## Proteins of adult Drosophila melanogaster heads from control and neuronal alpha-synuclein flies (1 to 294 of 7079)

Adult fruit flies expressing human alpha-synuclein pan-neuronally, under the synaptobrevin promoter using the Q binary expression system, were compared with control flies, and their heads were analysed separately from the bodies. Alpha-synuclein aggregates into Lewy bodies and Lewy neurites in Parkinson's disease. The fly head includes the brain together with compound eyes, cuticle, head muscles and fat body. Both genotypes are combined here.

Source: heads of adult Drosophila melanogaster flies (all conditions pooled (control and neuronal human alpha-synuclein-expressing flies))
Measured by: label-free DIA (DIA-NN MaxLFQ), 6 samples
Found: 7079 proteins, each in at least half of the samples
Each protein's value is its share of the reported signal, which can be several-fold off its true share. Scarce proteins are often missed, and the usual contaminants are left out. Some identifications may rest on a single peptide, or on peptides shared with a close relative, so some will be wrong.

| Gene name | Protein | Share (%) |
| --- | --- | --- |
| Adh | Alcohol dehydrogenase | 2.2 |
| Act57B | Actin-57B | 2.2 |
| sesB | ADP,ATP carrier protein | 1.1 |
| blw | ATP synthase subunit alpha, mitochondrial | 1.1 |
| Atpalpha | Sodium/potassium-transporting ATPase subunit alpha | 1 |
| betaTub56D | Tubulin beta-1 chain | 0.91 |
| retinin | Retinin | 0.88 |
| His4 | Histone H4 | 0.76 |
| ATPsynbeta | ATP synthase subunit beta, mitochondrial | 0.74 |
| His2B | Histone H2B | 0.72 |
| Argk1 | Arginine kinase 1 | 0.72 |
| Pdh | Fat body protein 2 | 0.71 |
| Act42A | Actin-42A | 0.63 |
| porin | Voltage-dependent anion-selective channel | 0.62 |
| Ald1 | Fructose-bisphosphate aldolase | 0.6 |
| SERCA | Calcium-transporting ATPase sarcoplasmic/endoplasmic reticulum type | 0.55 |
| Arr2 | Phosrestin-1 | 0.53 |
| His2Av | Histone H2A.v | 0.52 |
| Gs2 | Glutamine synthetase 2 cytoplasmic | 0.5 |
| Mdh2 | Malate dehydrogenase | 0.49 |
| alphaTub84B | Tubulin alpha-1 chain | 0.48 |
| fabp | Fatty acid binding protein, isoform C | 0.48 |
| Mpcp2 | Phosphate carrier protein, mitochondrial | 0.47 |
| Mhc | Myosin heavy chain, muscle | 0.46 |
| alphaTub85E | Tubulin alpha-2 chain | 0.45 |
| Gapdh2 | Glyceraldehyde-3-phosphate dehydrogenase 2 | 0.45 |
| eEF1alpha1 | Elongation factor 1-alpha 1 | 0.44 |
| Eno | Enolase | 0.41 |
| Crys | Crystallin, isoform A | 0.4 |
| Fkbp12 | Peptidyl-prolyl cis-trans isomerase Fkbp12 | 0.39 |
| Cyt-c-p | Cytochrome c-2 | 0.39 |
| Cs1 | Probable citrate synthase, mitochondrial | 0.37 |
| Cyp1 | Peptidyl-prolyl cis-trans isomerase | 0.36 |
| Gpdh1 | Glycerol-3-phosphate dehydrogenase [NAD(+)], cytoplasmic | 0.36 |
| Glyp | Glycogen phosphorylase | 0.36 |
| Gapdh1 | Glyceraldehyde-3-phosphate dehydrogenase 1 | 0.35 |
| 14-3-3epsilon | 14-3-3 protein epsilon | 0.34 |
| ninaC | Neither inactivation nor afterpotential protein C | 0.33 |
| Mlc2 | Myosin regulatory light chain 2 | 0.33 |
| ATPsynG | ATP synthase subunit | 0.32 |
| nrv3 | Nervana 3, isoform E | 0.31 |
| Gbeta76C | Guanine nucleotide-binding protein subunit beta-2 | 0.3 |
| 14-3-3zeta | 14-3-3 protein zeta | 0.3 |
| chp | Chaoptin | 0.3 |
| Fas1 | Fasciclin-1 | 0.3 |
| awd | Nucleoside diphosphate kinase | 0.3 |
| Aldh | Aldehyde dehydrogenase | 0.29 |
| Mfe2 | Peroxisomal multifunctional enzyme type 2 | 0.29 |
| Act79B | Actin, larval muscle | 0.28 |
| Idh3a | Probable isocitrate dehydrogenase [NAD] subunit alpha, mitochondrial | 0.28 |
| His3 | Histone H3 | 0.28 |
| ATPsynF | Putative ATP synthase subunit f, mitochondrial | 0.27 |
| mt:CoII | Cytochrome c oxidase subunit 2 | 0.27 |
| nrv2 | Sodium/potassium-transporting ATPase subunit beta-2 | 0.27 |
| Mcad | Medium-chain specific acyl-CoA dehydrogenase, mitochondrial | 0.26 |
| Cyt-c1 | Cytochrome c1, isoform A | 0.26 |
| Prx2 | Peroxiredoxin 2 | 0.26 |
| mAcon1 | Aconitate hydratase, mitochondrial | 0.26 |
| scu | 3-hydroxyacyl-CoA dehydrogenase type-2 | 0.26 |
| Mlp60A | Muscle LIM protein 1 | 0.25 |
| Idh | Isocitrate dehydrogenase | 0.25 |
| EbpIII | Ejaculatory bulb-specific protein 3 | 0.25 |
| Obp44a | Odorant-binding protein 44a, isoform A | 0.24 |
| UQCR-C1 | Mitochondrial-processing peptidase subunit beta | 0.24 |
| anon-WO0153538.36 | Acetyl-CoA deacylase | 0.23 |
| Scsalpha1 | Succinate--CoA ligase [ADP/GDP-forming] subunit alpha, mitochondrial | 0.23 |
| FASN1 | 3-oxoacyl-[acyl-carrier-protein] reductase | 0.22 |
| ATPsynD | ATP synthase subunit d, mitochondrial | 0.22 |
| Cpr72Ec | Cuticular protein 72Ec | 0.22 |
| ATPsyngamma | ATP synthase subunit gamma, mitochondrial | 0.21 |
| apolpp | Apolipophorins | 0.21 |
| ATPsyndelta | ATP synthase, delta subunit, isoform A | 0.21 |
| Pyk | Pyruvate kinase | 0.21 |
| Hsc70-4 | Heat shock 70 kDa protein cognate 4 | 0.21 |
| Tm2 | Tropomyosin-2 | 0.21 |
| ScsbetaA | Succinate--CoA ligase | 0.2 |
| Fer2LCH | Ferritin | 0.2 |
| Gabat | (S)-3-amino-2-methylpropionate transaminase | 0.2 |
| Tm1 | Tropomyosin-1, isoforms 33/34 | 0.2 |
| P5CDh1 | Multifunctional fusion protein | 0.2 |
| ATPsynB | ATP synthase subunit b, mitochondrial | 0.2 |
| Galphao | G protein alpha o subunit | 0.19 |
| Mf | Mf5 protein | 0.19 |
| Tsf1 | Transferrin | 0.19 |
| P5CS | Delta-1-pyrroline-5-carboxylate synthase | 0.19 |
| COX5B | Cytochrome c oxidase subunit 5B, isoform A | 0.19 |
| Pglym78 | Phosphoglycerate mutase | 0.19 |
| Vha68-2 | V-type proton ATPase catalytic subunit A isoform 2 | 0.19 |
| Mdh1 | Malate dehydrogenase | 0.18 |
| SdhA | Succinate dehydrogenase [ubiquinone] flavoprotein subunit, mitochondrial | 0.18 |
| Tkt | transketolase | 0.18 |
| Vha26 | V-type proton ATPase subunit E | 0.18 |
| COX4 | Cytochrome c oxidase subunit 4 | 0.18 |
| norpA | 1-phosphatidylinositol 4,5-bisphosphate phosphodiesterase | 0.17 |
| Gdh | Glutamate dehydrogenase, mitochondrial | 0.17 |
| UQCR-Q | Complex III subunit 8 | 0.17 |
| Galphaq | G protein alpha q subunit | 0.17 |
| roh | Reduction of Rh1, isoform A | 0.17 |
| ninaE | Opsin Rh1 | 0.17 |
| ATPsynO | ATP synthase subunit O, mitochondrial | 0.17 |
| wupA | Troponin I | 0.17 |
| His1:CG33801 | Histone H1 | 0.17 |
| up | Troponin T, skeletal muscle | 0.16 |
| RpS27A | Ubiquitin-ribosomal protein eS31 fusion protein | 0.16 |
| alpha-KGDHC | Dihydrolipoyllysine-residue succinyltransferase component of 2-oxoglutarate dehydrogenase complex, mitochondrial | 0.16 |
| Prx5 | Peroxiredoxin-5 | 0.16 |
| Hsc70-3 | Endoplasmic reticulum chaperone BiP | 0.16 |
| Arr1 | Phosrestin-2 | 0.16 |
| Men | Malic enzyme | 0.16 |
| PCB | Pyruvate carboxylase | 0.16 |
| Had1 | Beta hydroxy acid dehydrogenase 1, isoform A | 0.15 |
| muc | Dihydrolipoyllysine-residue acetyltransferase | 0.15 |
| Hsp83 | Heat shock protein 83 | 0.15 |
| GH07925p | Short/branched chain specific acyl-CoA dehydrogenase, mitochondrial | 0.15 |
| Got2 | Aspartate aminotransferase | 0.15 |
| Gs1 | Glutamine synthetase 1, mitochondrial | 0.15 |
| RFeSP | Cytochrome b-c1 complex subunit Rieske, mitochondrial | 0.14 |
| GstD1 | Glutathione S-transferase D1 | 0.14 |
| UGP | UTP--glucose-1-phosphate uridylyltransferase | 0.14 |
| Ar1 | Aldo-keto reductase 1B | 0.14 |
| UK114 | RutC family protein UK114 | 0.14 |
| UQCR-C2 | AT02348p | 0.14 |
| Dmel\CG18135 | Uncharacterized protein, isoform D | 0.14 |
| Nc73EF | Oxoglutarate dehydrogenase (succinyl-transferring) | 0.14 |
| Gat | Transporter | 0.14 |
| ox | Cytochrome b-c1 complex subunit 9 | 0.14 |
| cype | Cyclope, isoform A | 0.14 |
| wal | Electron transfer flavoprotein subunit alpha | 0.14 |
| Mtpalpha | Enoyl-CoA hydratase | 0.13 |
| E3 | Dihydrolipoyl dehydrogenase | 0.13 |
| His2A | Histone H2A | 0.13 |
| Pdhb | Pyruvate dehydrogenase E1 component subunit beta, mitochondrial | 0.13 |
| RpS6 | Small ribosomal subunit protein eS6 | 0.13 |
| Rtnl1 | Reticulon-like protein | 0.13 |
| Syt1 | Synaptotagmin 1 | 0.13 |
| Dmel\CG5854 | LD23561p | 0.13 |
| slgA | Proline dehydrogenase 1, mitochondrial | 0.13 |
| PHGPx | Glutathione peroxidase | 0.13 |
| Cys | Cystatin-like protein | 0.13 |
| Pgk | Phosphoglycerate kinase | 0.13 |
| Vha55 | V-type proton ATPase subunit B | 0.13 |
| levy | Levy, isoform A | 0.13 |
| Acaa | HL08109p | 0.13 |
| eEF2 | Eukaryotic translation elongation factor 2 | 0.13 |
| Sap47 | Synapse-associated protein of 47 kDa | 0.13 |
| ETFB | Electron transfer flavoprotein subunit beta | 0.13 |
| ND-18 | NADH dehydrogenase [ubiquinone] iron-sulfur protein 4, mitochondrial | 0.13 |
| Tpi | Triosephosphate isomerase | 0.13 |
| shi | Dynamin | 0.13 |
| inaD | Inactivation-no-after-potential D protein | 0.12 |
| Prm | Paramyosin, long form | 0.12 |
| Sod1 | Superoxide dismutase [Cu-Zn] | 0.12 |
| Mlp84B | Muscle LIM protein Mlp84B | 0.12 |
| cg7461 | Very long-chain specific acyl-CoA dehydrogenase, mitochondrial | 0.12 |
| Cpr49Ae | Cuticular protein 49Ae | 0.12 |
| Actn | Alpha-actinin, sarcomeric | 0.12 |
| comt | Vesicle-fusing ATPase 1 | 0.12 |
| Paics | Bifunctional phosphoribosylaminoimidazole carboxylase/phosphoribosylaminoimidazole succinocarboxamide synthetase | 0.11 |
| Pdha | Pyruvate dehydrogenase E1 component subunit alpha | 0.11 |
| tsr | Cofilin/actin-depolymerizing factor homolog | 0.11 |
| Alat | alanine transaminase | 0.11 |
| Ldsdh1 | Short-chain dehydrogenase/reductase 3 | 0.11 |
| Cds | Phosphatidate cytidylyltransferase, photoreceptor-specific | 0.11 |
| Gad1 | Glutamate decarboxylase | 0.11 |
| Gbeta13F | Guanine nucleotide-binding protein subunit beta-1 | 0.11 |
| Phb1 | Prohibitin 1 | 0.11 |
| Lsp2 | Larval serum protein 2 | 0.11 |
| PPO1 | tyrosinase | 0.11 |
| Sord1 | Sorbitol dehydrogenase | 0.11 |
| Hsp68 | Heat shock protein 68 | 0.11 |
| Dmel\CG1737 | FI19420p1 | 0.11 |
| Dmel\CG10527 | Farnesoic acid O-methyl transferase domain-containing protein | 0.11 |
| Hsp60A | Heat shock protein 60A | 0.11 |
| RpS20 | Small ribosomal subunit protein uS10 | 0.11 |
| rtp | MORN repeat-containing protein 4 homolog | 0.11 |
| Echs1 | Enoyl-CoA hydratase, short chain 1, isoform A | 0.1 |
| Dmel\CG6329 | Protein quiver | 0.1 |
| glob1 | GEO09476p1 | 0.1 |
| Bsg | Basigin, isoform G | 0.1 |
| Shmt | Serine hydroxymethyltransferase | 0.1 |
| trp | Transient receptor potential protein | 0.1 |
| Tps1 | BcDNA.GH08860 | 0.1 |
| AnxB9 | Annexin B9 | 0.1 |
| Idh3b | Isocitric dehydrogenase subunit beta | 0.1 |
| Phgdh | GH03305p | 0.1 |
| Rack1 | Small ribosomal subunit protein RACK1 | 0.1 |
| Rop | Protein ROP | 0.099 |
| Idh3g | Isocitrate dehydrogenase (NAD(+)) 3 non-catalytic subunit gamma, isoform A | 0.099 |
| RpL13 | Large ribosomal subunit protein eL13 | 0.099 |
| igl | Igloo, isoform A | 0.099 |
| ND-MLRQ | GEO09626p1 | 0.098 |
| Inx2 | Innexin inx2 | 0.097 |
| smp-30 | Regucalcin | 0.097 |
| inaC | Protein kinase C, eye isozyme | 0.097 |
| Cbp53E | Calbindin-32 | 0.097 |
| Fum1 | Fumarate hydratase | 0.097 |
| Cisd | CDGSH iron-sulfur domain protein | 0.097 |
| fax | Failed axon connections | 0.096 |
| Mpcp1 | Phosphate carrier protein, mitochondrial | 0.095 |
| RpL7A | Large ribosomal subunit protein eL8 | 0.095 |
| Phb2 | Prohibitin | 0.094 |
| eEF1alpha2 | Elongation factor 1-alpha 2 | 0.094 |
| Sfxn1-3 | Sideroflexin-1-3 | 0.094 |
| chic | Profilin | 0.093 |
| ND-42 | NADH dehydrogenase [ubiquinone] 1 alpha subcomplex subunit 10, mitochondrial | 0.093 |
| Pgi | Glucose-6-phosphate isomerase | 0.092 |
| Ndf | Cytokine-like nuclear factor N-PAC | 0.092 |
| Rab26 | Ras-related protein Rab-26 | 0.091 |
| sea | Citrate transport protein | 0.091 |
| Eaat1 | Amino acid transporter | 0.091 |
| Got1 | Aspartate transaminase | 0.091 |
| Hsc70-5 | Heat shock 70 kDa protein cognate 5 | 0.09 |
| Pdi | Protein disulfide-isomerase | 0.09 |
| Vha68-1 | V-type proton ATPase catalytic subunit A isoform 1 | 0.09 |
| Zasp66 | Z band alternatively spliced PDZ-motif protein 66, isoform E | 0.089 |
| cathD | Cathepsin D | 0.088 |
| RpL12 | 60S ribosomal protein L12 | 0.088 |
| ND-75 | NADH-ubiquinone oxidoreductase 75 kDa subunit, mitochondrial | 0.088 |
| Cat | Catalase | 0.087 |
| RpL27A | Large ribosomal subunit protein uL15 | 0.087 |
| Dmel\CG5946 | NADH-cytochrome b5 reductase | 0.087 |
| RpS15Aa | Small ribosomal subunit protein uS8A | 0.086 |
| eEF5 | Eukaryotic translation initiation factor 5A | 0.086 |
| regucalcin | Regucalcin, isoform D | 0.086 |
| Sod2 | Superoxide dismutase [Mn], mitochondrial | 0.085 |
| RpL4 | Large ribosomal subunit protein uL4 | 0.084 |
| Ar3 | BcDNA.GH10614 | 0.084 |
| Taldo | Probable transaldolase | 0.083 |
| COX6B | Cytochrome c oxidase subunit | 0.083 |
| RpS3 | Small ribosomal subunit protein uS3 | 0.083 |
| Sap-r | BcDNA.GH08312 | 0.082 |
| Dmel\CG7409 | CG7409 | 0.082 |
| CG45076 | Uncharacterized protein CG45076 | 0.082 |
| Mtpbeta | acetyl-CoA C-acyltransferase | 0.082 |
| ND-B17 | Complex I-B17 | 0.081 |
| ND-49 | Complex I-49kD | 0.081 |
| Rho1 | Ras-like GTP-binding protein Rho1 | 0.081 |
| OtopLa | Otopetrin-like a, isoform C | 0.081 |
| RpL23 | Large ribosomal subunit protein uL14 | 0.08 |
| Lsd-1 | Lipid storage droplets surface-binding protein 1 | 0.08 |
| CT19744 | Uncharacterized protein, isoform B | 0.079 |
| pdgy | Luciferin 4-monooxygenase | 0.079 |
| ERp60 | Protein disulfide-isomerase | 0.079 |
| Vha13 | V-type proton ATPase subunit G | 0.078 |
| EndoA | Endophilin-A | 0.078 |
| TM4SF | Tetraspanin | 0.077 |
| Eglp4 | Entomoglyceroporin 4, isoform F | 0.077 |
| Mgstl | Glutathione transferase | 0.077 |
| rdgA | Eye-specific diacylglycerol kinase | 0.077 |
| kcc | Kazachoc, isoform G | 0.076 |
| ATPsynE | ATP synthase subunit e, mitochondrial | 0.076 |
| RpS13 | Small ribosomal subunit protein uS15 | 0.076 |
| Men-b | Malic enzyme | 0.075 |
| Fdh | Alcohol dehydrogenase class-3 | 0.075 |
| Dmel\CG11267 | 10 kDa heat shock protein, mitochondrial | 0.075 |
| ND-20 | Probable NADH dehydrogenase [ubiquinone] iron-sulfur protein 7, mitochondrial | 0.075 |
| Hrb98DE | Heterogeneous nuclear ribonucleoprotein A1 | 0.074 |
| eIF4A | Eukaryotic initiation factor 4A | 0.074 |
| RpS14a/RpS14b | Small ribosomal subunit protein uS11A | 0.074 |
| ND-24 | NADH dehydrogenase (Ubiquinone) 24 kDa subunit, isoform A | 0.074 |
| GstE9 | Glutathione S transferase E9 | 0.074 |
| RpS12 | Small ribosomal subunit protein eS12 | 0.073 |
| Gdi | Rab GDP dissociation inhibitor | 0.073 |
| RpL22 | Large ribosomal subunit protein eL22 | 0.073 |
| jdp | J domain-containing protein | 0.073 |
| Mlc1 | Myosin light chain alkali | 0.073 |
| RpS2 | Small ribosomal subunit protein uS5 | 0.073 |
| Pka-R2 | cAMP-dependent protein kinase type II regulatory subunit | 0.072 |
| RpS3A | Small ribosomal subunit protein eS1 | 0.072 |
| Sec3 | Exocyst complex component 1 | 0.072 |
| RpL18 | Large ribosomal subunit protein eL18 | 0.072 |
| alpha-Spec | Spectrin alpha chain | 0.072 |
| bero | UPAR/Ly6 domain-containing protein bero | 0.072 |
| Rab1 | FI01544p | 0.072 |
| Vha16-1 | V-type proton ATPase 16 kDa proteolipid subunit c | 0.072 |
| SdhB | Succinate dehydrogenase [ubiquinone] iron-sulfur subunit, mitochondrial | 0.072 |
| Nurf-38 | Inorganic pyrophosphatase | 0.071 |
| ATPCL | ATP-citrate synthase | 0.071 |
| Tppl | Trehalose 6-phosphate phosphatase | 0.071 |
| Trxr1 | Thioredoxin reductase 1, mitochondrial | 0.07 |
| RpL23A | FI01658p | 0.07 |
| RpS18 | Small ribosomal subunit protein uS13 | 0.07 |
| Rab8 | LD44762p | 0.07 |
| ND-51 | NADH dehydrogenase [ubiquinone] flavoprotein 1, mitochondrial | 0.07 |
| RpS9 | Small ribosomal subunit protein uS4 | 0.069 |
| RpL14 | Large ribosomal subunit protein eL14 | 0.069 |
| bnb | Protein bangles and beads | 0.069 |
| Vha100-1 | V-type proton ATPase subunit a | 0.068 |
| BcDNA.GH02439 | BcDNA.GH02439 | 0.068 |
| Arf1 | ADP-ribosylation factor 1 | 0.068 |
| RpL5 | Large ribosomal subunit protein uL18 | 0.068 |
| Tctp | Translationally-controlled tumor protein homolog | 0.068 |
| Gpo1 | Glycerol-3-phosphate dehydrogenase | 0.067 |
| Pgm1 | Phosphoglucomutase 1 | 0.066 |

Alcohol dehydrogenase, actin and mitochondrial carriers lead the list, together with the neuronal Na+/K+-ATPase, tubulins and histones. Eye-specific proteins such as retinin, arrestin 2 (Phosrestin-1), NinaC and the photoreceptor adhesion protein chaoptin are also prominent, so the compound eye contributes to the head proteome alongside the brain.